== PF3D7_0529300, Apicoplast TIC22 protein, Plasmodium falciparum ==

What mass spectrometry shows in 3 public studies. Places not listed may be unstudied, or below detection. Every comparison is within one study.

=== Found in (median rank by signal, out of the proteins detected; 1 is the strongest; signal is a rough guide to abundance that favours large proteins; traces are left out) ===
• gametocytes | #1600 of 4300 (1 study)
• asexual blood stage (Plasmodium falciparum with Homo sapiens) | #2300 of 5900 (1 study)
• cultured cells | #2300 of 3800 (2 studies, 2000 to 2600)